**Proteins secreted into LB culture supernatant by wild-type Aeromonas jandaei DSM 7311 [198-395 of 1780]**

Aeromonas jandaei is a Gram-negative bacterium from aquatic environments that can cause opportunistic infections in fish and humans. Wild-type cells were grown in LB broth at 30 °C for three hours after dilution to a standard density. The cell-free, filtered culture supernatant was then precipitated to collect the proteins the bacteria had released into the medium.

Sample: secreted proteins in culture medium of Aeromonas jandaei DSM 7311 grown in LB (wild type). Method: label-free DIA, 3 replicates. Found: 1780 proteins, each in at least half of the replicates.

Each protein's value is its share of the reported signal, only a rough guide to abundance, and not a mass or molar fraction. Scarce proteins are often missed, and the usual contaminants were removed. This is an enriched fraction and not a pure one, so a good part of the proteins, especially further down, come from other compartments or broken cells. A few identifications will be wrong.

HPr_family_phosphocarrier_protein (NZ_CP149571.1_prot_WP_005303128.1_1996_[): 0.045%; 2-oxoglutarate_dehydrogenase_complex_dihydrolipoyllysine-residue_succinyltransferase (odhB) [NZ_CP149571.1_prot_WP_042032075.1_2584_[]: 0.044%; transcription_elongation_factor_GreA (greA) [NZ_CP149571.1_prot_WP_041207974.1_1673_[]: 0.044%; 30S_ribosomal_protein_S14 (rpsN) [NZ_CP149571.1_prot_WP_005340609.1_567_[g]: 0.044%; phospholipid-binding_protein_MlaC (mlaC) [NZ_CP149571.1_prot_WP_033115466.1_468_[g]: 0.043%; 50S_ribosomal_protein_L21 (rplU) [NZ_CP149571.1_prot_WP_005304210.1_1522_[]: 0.043%; adenylosuccinate_synthetase (NZ_CP149571.1_prot_WP_033115332.1_3791_[): 0.042%; protein-export_chaperone_SecB (secB) [NZ_CP149571.1_prot_WP_033115599.1_594_[g]: 0.041%; transporter_substrate-binding_domain-containing_protein (NZ_CP149571.1_prot_WP_042030758.1_1334_[): 0.041%; alanine_dehydrogenase (ald) [NZ_CP149571.1_prot_WP_042032322.1_3093_[]: 0.041%; serine_hydroxymethyltransferase (glyA) [NZ_CP149571.1_prot_WE862_RS08770_1654_[g]: 0.041%; omega-aminotransferase_AptA (aptA) [NZ_CP149571.1_prot_WP_005357473.1_919_[g]: 0.041%; trigger_factor (tig) [NZ_CP149571.1_prot_WP_041207530.1_3032_[]: 0.041%; phage_major_tail_tube_protein (NZ_CP149571.1_prot_WP_198493529.1_1543_[): 0.04%; ABC_transporter_substrate-binding_protein (NZ_CP149571.1_prot_WP_042029451.1_2993_[): 0.04%; type_III_secretion_system_protein_AscX (ascX) [NZ_CP149571.1_prot_WP_042031502.1_3628_[]: 0.04%; OmpH/Skp_family_outer_membrane_protein (NZ_CP149571.1_prot_WP_033116088.1_1793_[): 0.04%; 50S_ribosomal_protein_L2 (rplB) [NZ_CP149571.1_prot_WP_041209710.1_577_[g]: 0.04%; 3-hydroxyacyl- (fabA) [NZ_CP149571.1_prot_WP_033113552.1_2784_[]: 0.04%; hypothetical_protein (NZ_CP149571.1_prot_WP_033114575.1_4051_[): 0.04%; hypothetical_protein (NZ_CP149571.1_prot_WP_156128651.1_3973_[): 0.04%; hypothetical_protein (NZ_CP149571.1_prot_WP_042032330.1_3074_[): 0.04%; 30S_ribosomal_protein_S10 (rpsJ) [NZ_CP149571.1_prot_WP_339058747.1_581_[g]: 0.04%; siderophore-interacting_protein (NZ_CP149571.1_prot_WP_042031292.1_3423_[): 0.039%; autotransporter (NZ_CP149571.1_prot_WP_042032128.1_1724_[): 0.039%; DNA_topoisomerase_(ATP-hydrolyzing)_subunit_A (gyrA) [NZ_CP149571.1_prot_WP_042031033.1_2718_[]: 0.039%.
glutamine_hydrolyzing_CTP_synthase (pyrG) [NZ_CP149571.1_prot_WP_033113091.1_53_[ge]: 0.039%; type_2_periplasmic-binding_domain-containing_protein (NZ_CP149571.1_prot_WP_042029518.1_638_[l): 0.038%; pyruvate_formate_lyase_family_protein (NZ_CP149571.1_prot_WP_479683853.1_2553_[): 0.038%; PrkA_family_serine_protein_kinase (NZ_CP149571.1_prot_WP_033113275.1_2911_[): 0.038%; transporter_substrate-binding_domain-containing_protein (NZ_CP149571.1_prot_WP_040067363.1_1281_[): 0.038%; peptidylprolyl_isomerase (NZ_CP149571.1_prot_WP_033115878.1_3240_[): 0.037%; uridine_phosphorylase (udp) [NZ_CP149571.1_prot_WP_005337975.1_2120_[]: 0.037%; beta-ketoacyl-ACP_synthase_I (fabB) [NZ_CP149571.1_prot_WP_042030619.1_2652_[]: 0.037%; lysozyme_inhibitor_LprI_family_protein (NZ_CP149571.1_prot_WP_082035412.1_3970_[): 0.037%; 50S_ribosomal_protein_L4 (rplD) [NZ_CP149571.1_prot_WP_005340616.1_579_[g]: 0.037%; 50S_ribosomal_protein_L15 (rplO) [NZ_CP149571.1_prot_WP_033115582.1_561_[g]: 0.037%; 30S_ribosomal_protein_S12 (rpsL) [NZ_CP149571.1_prot_WP_005306278.1_1038_[]: 0.036%; aspartate_ammonia-lyase (aspA) [NZ_CP149571.1_prot_WP_033113944.1_1438_[]: 0.036%; autonomous_glycyl_radical_cofactor_GrcA (grcA) [NZ_CP149571.1_prot_WP_033115325.1_3798_[]: 0.036%; 50S_ribosomal_protein_L20 (rplT) [NZ_CP149571.1_prot_WP_005300683.1_2726_[]: 0.036%; 16S_rRNA_(uracil(1498)-N(3))-methyltransferase (rsmE) [NZ_CP149571.1_prot_WP_042030282.1_1818_[]: 0.035%; PTS_glucose_transporter_subunit_IIA (crr) [NZ_CP149571.1_prot_WP_005303134.1_1998_[]: 0.035%; biosynthetic_arginine_decarboxylase (speA) [NZ_CP149571.1_prot_WP_041208699.1_3470_[]: 0.035%; D-sedoheptulose_7-phosphate_isomerase (lpcA) [NZ_CP149571.1_prot_WP_033114978.1_3510_[]: 0.035%; single-stranded_DNA-binding_protein (NZ_CP149571.1_prot_WP_033116044.1_1227_[): 0.035%; glycerophosphodiester_phosphodiesterase (glpQ) [NZ_CP149571.1_prot_WP_042031170.1_3279_[]: 0.035%; pyruvate_formate_lyase_family_protein (NZ_CP149571.1_prot_WE862_RS21390_2554_[l): 0.034%; aminoacyl-histidine_dipeptidase (NZ_CP149571.1_prot_WP_042031760.1_1537_[): 0.034%; carbon_storage_regulator_CsrA (csrA) [NZ_CP149571.1_prot_WP_005305164.1_315_[g]: 0.034%; dihydrolipoamide_acetyltransferase_family_protein (NZ_CP149571.1_prot_WP_042033309.1_2211_[): 0.034%; outer_membrane_lipoprotein_periplasmic_chaperone_LolA (lolA) [NZ_CP149571.1_prot_WP_033115213.1_3090_[]: 0.033%.
50S_ribosomal_protein_L31 (rpmE) [NZ_CP149571.1_prot_WP_033115620.1_618_[g]: 0.033%; phosphoribosylamine--glycine_ligase (purD) [NZ_CP149571.1_prot_WP_185227768.1_1429_[]: 0.033%; H-NS_family_histone-like_protein (NZ_CP149571.1_prot_WP_042032478.1_2096_[): 0.033%; 30S_ribosomal_protein_S11 (rpsK) [NZ_CP149571.1_prot_WP_005307993.1_557_[g]: 0.033%; glutathione-disulfide_reductase (gorA) [NZ_CP149571.1_prot_WP_042031107.1_748_[g]: 0.033%; porin_OmpA (ompA) [NZ_CP149571.1_prot_WP_033115063.1_182_[g]: 0.032%; galactose/glucose_ABC_transporter_substrate-binding_protein_MglB (mglB) [NZ_CP149571.1_prot_WP_041209758.1_652_[g]: 0.032%; L-aspartate_oxidase (nadB) [NZ_CP149571.1_prot_WP_042029710.1_4079_[]: 0.032%; maltoporin (NZ_CP149571.1_prot_WP_042030252.1_1777_[): 0.032%; arginine_deiminase (arcA) [NZ_CP149571.1_prot_WP_033114792.1_957_[g]: 0.032%; hypothetical_protein (NZ_CP149571.1_prot_WP_042030200.1_546_[l): 0.032%; ornithine_carbamoyltransferase (argF) [NZ_CP149571.1_prot_WP_033114793.1_959_[g]: 0.032%; trimethylamine-N-oxide_reductase_TorA (torA) [NZ_CP149571.1_prot_WP_042031864.1_1013_[]: 0.031%; acetyl-CoA_C-acyltransferase_FadA (fadA) [NZ_CP149571.1_prot_WP_042032774.1_857_[g]: 0.031%; ATP-dependent_Clp_endopeptidase_proteolytic_subunit_ClpP (clpP) [NZ_CP149571.1_prot_WP_033113124.1_3031_[]: 0.031%; outer_membrane_protein_OmpW (ompW) [NZ_CP149571.1_prot_WP_042032192.1_1230_[]: 0.031%; asparagine--tRNA_ligase (asnS) [NZ_CP149571.1_prot_WP_042032530.1_2143_[]: 0.031%; PhnA_domain-containing_protein (NZ_CP149571.1_prot_WP_042030587.1_2687_[): 0.031%; fatty_acid_oxidation_complex_subunit_alpha_FadB (fadB) [NZ_CP149571.1_prot_WP_042032776.1_858_[g]: 0.031%; isoleucine--tRNA_ligase (ileS) [NZ_CP149571.1_prot_WE862_RS07235_1361_[g]: 0.031%; dipeptidase_PepE (pepE) [NZ_CP149571.1_prot_WP_042030810.1_3992_[]: 0.031%; heme/hemin_ABC_transporter_substrate-binding_protein (NZ_CP149571.1_prot_WP_042030801.1_3985_[): 0.031%; 2,3-bisphosphoglycerate-independent_phosphoglycerate_mutase (gpmM) [NZ_CP149571.1_prot_WP_042029485.1_596_[g]: 0.031%; 30S_ribosomal_protein_S21 (rpsU) [NZ_CP149571.1_prot_WP_005309452.1_1435_[]: 0.031%; translational_GTPase_TypA (typA) [NZ_CP149571.1_prot_WP_041209495.1_934_[g]: 0.03%; glutathione_S-transferase_family_protein (NZ_CP149571.1_prot_WP_042031017.1_2741_[): 0.03%.
YfcZ/YiiS_family_protein (NZ_CP149571.1_prot_WP_033112596.1_1104_[): 0.03%; IscS_subfamily_cysteine_desulfurase (NZ_CP149571.1_prot_WP_339058647.1_3189_[): 0.03%; RNA_polymerase-binding_protein_DksA (dksA) [NZ_CP149571.1_prot_WP_005335644.1_83_[ge]: 0.03%; oligopeptidase_A (prlC) [NZ_CP149571.1_prot_WP_042032737.1_818_[g]: 0.03%; pyruvate_kinase_PykF (pykF) [NZ_CP149571.1_prot_WP_042033075.1_2001_[]: 0.03%; Fe-S_cluster_assembly_scaffold_IscU (iscU) [NZ_CP149571.1_prot_WP_033114498.1_3188_[]: 0.03%; catalase/peroxidase_HPI (katG) [NZ_CP149571.1_prot_WE862_RS17295_3322_[g]: 0.03%; ABC_transporter_substrate-binding_protein (NZ_CP149571.1_prot_WP_042031288.1_3419_[): 0.03%; phosphoglucomutase_(alpha-D-glucose-1,6-bisphosphate-dependent) (pgm) [NZ_CP149571.1_prot_WP_021231101.1_2183_[]: 0.03%; GrxA_family_glutaredoxin (NZ_CP149571.1_prot_WP_033113477.1_2160_[): 0.03%; acetate--CoA_ligase (acs) [NZ_CP149571.1_prot_WP_042032182.1_1642_[]: 0.029%; glycosyl_hydrolase_family_18_protein (NZ_CP149571.1_prot_WP_339058671.1_3960_[): 0.029%; 50S_ribosomal_protein_L3 (rplC) [NZ_CP149571.1_prot_WP_005307947.1_580_[g]: 0.029%; N-succinylarginine_dihydrolase (astB) [NZ_CP149571.1_prot_WP_042029404.1_3773_[]: 0.029%; valine--tRNA_ligase (NZ_CP149571.1_prot_WP_041210087.1_505_[l): 0.029%; glycine_C-acetyltransferase (NZ_CP149571.1_prot_WP_042029591.1_703_[l): 0.029%; extracellular_solute-binding_protein (NZ_CP149571.1_prot_WP_042033312.1_2217_[): 0.029%; S-ribosylhomocysteine_lyase (luxS) [NZ_CP149571.1_prot_WP_042030719.1_1375_[]: 0.029%; 6,7-dimethyl-8-ribityllumazine_synthase (ribH) [NZ_CP149571.1_prot_WP_033114139.1_1660_[]: 0.029%; class_1_fructose-bisphosphatase (fbp) [NZ_CP149571.1_prot_WP_041207524.1_3040_[]: 0.029%; leucine-responsive_transcriptional_regulator_Lrp (lrp) [NZ_CP149571.1_prot_WP_005300047.1_3092_[]: 0.029%; sphingomyelin_phosphodiesterase (NZ_CP149571.1_prot_WP_042030367.1_1303_[): 0.028%; DUF3289_family_protein (NZ_CP149571.1_prot_WP_042032936.1_1896_[): 0.028%; transcription_termination_factor_NusA (nusA) [NZ_CP149571.1_prot_WP_041207982.1_1683_[]: 0.028%; alpha-ketoacid_dehydrogenase_subunit_beta (NZ_CP149571.1_prot_WP_041209833.1_2210_[): 0.028%; peptidylprolyl_isomerase_SurA (surA) [NZ_CP149571.1_prot_WP_042031850.1_1532_[]: 0.028%.
pyruvate_kinase (pyk) [NZ_CP149571.1_prot_WP_033114470.1_3721_[]: 0.028%; arginine--tRNA_ligase (argS) [NZ_CP149571.1_prot_WP_042029550.1_663_[g]: 0.028%; 4-hydroxy-tetrahydrodipicolinate_synthase (dapA) [NZ_CP149571.1_prot_WP_041209021.1_1254_[]: 0.027%; N-acetylglucosamine-6-phosphate_deacetylase (nagA) [NZ_CP149571.1_prot_WP_339058618.1_2171_[]: 0.027%; preprotein_translocase_subunit_SecA (secA) [NZ_CP149571.1_prot_WP_042033186.1_371_[g]: 0.027%; carboxy_terminal-processing_peptidase (prc) [NZ_CP149571.1_prot_WP_033113535.1_2763_[]: 0.027%; pyridoxine_5'-phosphate_synthase (pdxJ) [NZ_CP149571.1_prot_WP_005340919.1_4069_[]: 0.027%; TldD/PmbA_family_protein (NZ_CP149571.1_prot_WP_042029830.1_3913_[): 0.027%; DUF4426_domain-containing_protein (NZ_CP149571.1_prot_WP_042031657.1_1316_[): 0.027%; GGDEF_domain-containing_protein (NZ_CP149571.1_prot_WP_042030243.1_1765_[): 0.026%, detected in 2 of 3; 30S_ribosomal_protein_S2 (rpsB) [NZ_CP149571.1_prot_WP_005303470.1_1784_[]: 0.026%; dTDP-glucose_4,6-dehydratase (rfbB) [NZ_CP149571.1_prot_WP_042032474.1_2090_[]: 0.026%; 4a-hydroxytetrahydrobiopterin_dehydratase (NZ_CP149571.1_prot_WP_042032032.1_2527_[): 0.026%; succinylglutamate-semialdehyde_dehydrogenase (astD) [NZ_CP149571.1_prot_WP_042029757.1_3831_[]: 0.026%; pullulanase-type_alpha-1,6-glucosidase (pulA) [NZ_CP149571.1_prot_WP_225628292.1_1297_[]: 0.025%; 50S_ribosomal_protein_L28 (rpmB) [NZ_CP149571.1_prot_WP_005307492.1_1054_[]: 0.025%; 6-phosphofructokinase (pfkA) [NZ_CP149571.1_prot_WP_041207654.1_2900_[]: 0.025%; oxygen-insensitive_NADPH_nitroreductase (nfsA) [NZ_CP149571.1_prot_WP_042033505.1_3135_[]: 0.025%; porin_family_protein (NZ_CP149571.1_prot_WP_042030191.1_536_[l): 0.025%; energy-dependent_translational_throttle_protein_EttA (ettA) [NZ_CP149571.1_prot_WP_042031698.1_1604_[]: 0.025%; glycine_radical_domain-containing_protein (NZ_CP149571.1_prot_WP_479683854.1_2555_[): 0.025%; F0F1_ATP_synthase_subunit_alpha (atpA) [NZ_CP149571.1_prot_WP_042031086.1_787_[g]: 0.024%; extracellular_solute-binding_protein (NZ_CP149571.1_prot_WP_005345409.1_2743_[): 0.024%; Bug_family_tripartite_tricarboxylate_transporter_substrate_binding_protein (NZ_CP149571.1_prot_WP_042031145.1_3246_[): 0.024%; ACP_S-malonyltransferase (fabD) [NZ_CP149571.1_prot_WE862_RS14760_2825_[g]: 0.024%; UDP-4-amino-4-deoxy-L-arabinose_aminotransferase (arnB) [NZ_CP149571.1_prot_WP_042031884.1_988_[g]: 0.024%.
ribonuclease_T2_family_protein (NZ_CP149571.1_prot_WP_042030520.1_2_[loc): 0.024%; GMP_reductase (NZ_CP149571.1_prot_WP_005348017.1_3881_[): 0.024%; peptidylprolyl_isomerase (slyD) [NZ_CP149571.1_prot_WP_019446474.1_4005_[]: 0.024%; hypothetical_protein (NZ_CP149571.1_prot_WP_042033565.1_3208_[): 0.024%; chemotaxis_protein_CheW (NZ_CP149571.1_prot_WP_033114441.1_3692_[): 0.024%; phosphatidylserine_decarboxylase_family_protein (NZ_CP149571.1_prot_WP_041209524.1_965_[l): 0.024%; UMP_kinase (pyrH) [NZ_CP149571.1_prot_WP_041208077.1_1786_[]: 0.024%; PfkB_family_carbohydrate_kinase (NZ_CP149571.1_prot_WP_042031531.1_3665_[): 0.023%; asparagine_synthase_B (asnB) [NZ_CP149571.1_prot_WP_005344767.1_2431_[]: 0.023%; hypothetical_protein (NZ_CP149571.1_prot_WP_225628265.1_2010_[): 0.023%; peptide_ABC_transporter_substrate-binding_protein (NZ_CP149571.1_prot_WE862_RS11670_2227_[l): 0.023%; 2,3,4,5-tetrahydropyridine-2,6-dicarboxylate_N-succinyltransferase (dapD) [NZ_CP149571.1_prot_WP_033116099.1_1781_[]: 0.023%; methylisocitrate_lyase (prpB) [NZ_CP149571.1_prot_WP_042030962.1_2810_[]: 0.023%; transporter_substrate-binding_domain-containing_protein (NZ_CP149571.1_prot_WP_042033371.1_2275_[): 0.022%; phosphoribosylaminoimidazolesuccinocarboxamide_synthase (NZ_CP149571.1_prot_WP_042031797.1_1491_[): 0.022%; ferredoxin--NADP_reductase (NZ_CP149571.1_prot_WP_042030700.1_1398_[): 0.022%; Tol-Pal_system_beta_propeller_repeat_protein_TolB (tolB) [NZ_CP149571.1_prot_WP_041209179.1_134_[g]: 0.022%; ribose-phosphate_pyrophosphokinase (NZ_CP149571.1_prot_WP_005343846.1_3808_[): 0.022%; 50S_ribosomal_protein_L29 (rpmC) [NZ_CP149571.1_prot_WP_005307965.1_572_[g]: 0.022%; L-serine_ammonia-lyase (NZ_CP149571.1_prot_WE862_RS15155_2904_[l): 0.022%; 3-phosphoshikimate_1-carboxyvinyltransferase (aroA) [NZ_CP149571.1_prot_WP_042032336.1_3067_[]: 0.022%; phosphoenolpyruvate_synthase (ppsA) [NZ_CP149571.1_prot_WP_042029987.1_2397_[]: 0.022%; putative_pterin-binding_protein (NZ_CP149571.1_prot_WP_042029748.1_1443_[): 0.022%; 30S_ribosomal_protein_S20 (rpsT) [NZ_CP149571.1_prot_WP_005308808.1_1358_[]: 0.022%; 50S_ribosomal_protein_L16 (rplP) [NZ_CP149571.1_prot_WP_005340612.1_573_[g]: 0.022%; PTS_system_regulator_TmaR (tmaR) [NZ_CP149571.1_prot_WP_033115541.1_301_[g]: 0.022%.
nitrogen_regulatory_protein_P-II (glnB) [NZ_CP149571.1_prot_WP_005308848.1_1373_[]: 0.022%; isoamylase_early_set_domain-containing_protein (NZ_CP149571.1_prot_WP_042030746.1_1348_[): 0.022%; leucine--tRNA_ligase (leuS) [NZ_CP149571.1_prot_WP_042029834.1_3916_[]: 0.022%; heme_utilization_cystosolic_carrier_protein_HutX (hutX) [NZ_CP149571.1_prot_WP_042030800.1_3984_[]: 0.022%; leucyl_aminopeptidase (pepA) [NZ_CP149571.1_prot_WP_033115499.1_503_[g]: 0.021%; 23S_rRNA_accumulation_protein_YceD (yceD) [NZ_CP149571.1_prot_WP_041207910.1_2829_[]: 0.021%; inositol-1-monophosphatase (suhB) [NZ_CP149571.1_prot_WP_021230872.1_2377_[]: 0.021%; Xaa-Pro_dipeptidase (pepQ) [NZ_CP149571.1_prot_WP_042032781.1_860_[g]: 0.021%; nucleotide_5'-monophosphate_nucleosidase_PpnN (ppnN) [NZ_CP149571.1_prot_WP_033114234.1_1764_[]: 0.021%; 50S_ribosomal_protein_L13 (rplM) [NZ_CP149571.1_prot_WE862_RS02370_441_[ge]: 0.021%; outer_membrane_protein_transport_protein (NZ_CP149571.1_prot_WP_042030871.1_2924_[): 0.021%; SctD/MshK_family_protein (NZ_CP149571.1_prot_WP_042032253.1_1139_[): 0.021%; alkene_reductase (NZ_CP149571.1_prot_WP_042030509.1_17_[lo): 0.021%; 30S_ribosomal_protein_S15 (rpsO) [NZ_CP149571.1_prot_WP_005338797.1_1687_[]: 0.021%; arylesterase (NZ_CP149571.1_prot_WP_042029874.1_3958_[): 0.021%; agmatine_deiminase (aguA) [NZ_CP149571.1_prot_WP_042030513.1_14_[ge]: 0.021%; tryptophanase (NZ_CP149571.1_prot_WP_042029654.1_2957_[): 0.021%; glycine_cleavage_system_aminomethyltransferase_GcvT (gcvT) [NZ_CP149571.1_prot_WP_042029993.1_2388_[]: 0.021%; L,D-transpeptidase_family_protein (NZ_CP149571.1_prot_WP_042031678.1_1627_[): 0.021%; glutamate--tRNA_ligase (gltX) [NZ_CP149571.1_prot_WP_042031701.1_1601_[]: 0.021%; aspartate-semialdehyde_dehydrogenase (asd) [NZ_CP149571.1_prot_WP_042029660.1_2962_[]: 0.021%; purine_nucleoside_phosphoramidase (hinT) [NZ_CP149571.1_prot_WP_041209906.1_2302_[]: 0.021%; carboxylating_nicotinate-nucleotide_diphosphorylase (nadC) [NZ_CP149571.1_prot_WP_042033200.1_362_[g]: 0.021%; D-alanine--D-alanine_ligase (NZ_CP149571.1_prot_WP_042032342.1_3060_[): 0.02%; integration_host_factor_subunit_beta (ihfB) [NZ_CP149571.1_prot_WP_005299934.1_3126_[]: 0.02%; ATP-dependent_protease_subunit_HslV (hslV) [NZ_CP149571.1_prot_WP_033115661.1_665_[g]: 0.02%.
substrate-binding_periplasmic_protein (NZ_CP149571.1_prot_WP_042032378.1_3015_[): 0.02%; chromosome_partition_protein_MukB (mukB) [NZ_CP149571.1_prot_WP_042030893.1_2894_[]: 0.02%; glutamine--tRNA_ligase (glnS) [NZ_CP149571.1_prot_WP_042032417.1_2175_[]: 0.02%; ADP-glyceromanno-heptose_6-epimerase (rfaD) [NZ_CP149571.1_prot_WP_042029589.1_701_[g]: 0.02%; carboxypeptidase_M32 (NZ_CP149571.1_prot_WP_042032140.1_1707_[): 0.02%; DUF1338_domain-containing_protein (NZ_CP149571.1_prot_WP_042029756.1_3830_[): 0.02%; hypothetical_protein (NZ_CP149571.1_prot_WP_042030567.1_2023_[): 0.019%; phosphopentomutase (NZ_CP149571.1_prot_WP_042030711.1_1382_[): 0.019%; polyphosphate_kinase_1 (ppk1) [NZ_CP149571.1_prot_WP_339058619.1_2247_[]: 0.019%; substrate-binding_periplasmic_protein (NZ_CP149571.1_prot_WP_042032867.1_1835_[): 0.019%; 50S_ribosomal_protein_L30 (rpmD) [NZ_CP149571.1_prot_WP_005307985.1_562_[g]: 0.019%; sulfate_ABC_transporter_substrate-binding_protein (NZ_CP149571.1_prot_WP_042030331.1_1271_[): 0.019%; ketol-acid_reductoisomerase (ilvC) [NZ_CP149571.1_prot_WP_042030375.1_1047_[]: 0.019%; ATP-dependent_protease_ATPase_subunit_HslU (hslU) [NZ_CP149571.1_prot_WP_033115662.1_666_[g]: 0.019%; nucleotide_exchange_factor_GrpE (grpE) [NZ_CP149571.1_prot_WP_033113489.1_2103_[]: 0.019%; alkyl_hydroperoxide_reductase_subunit_C (ahpC) [NZ_CP149571.1_prot_WP_005299724.1_3205_[]: 0.019%.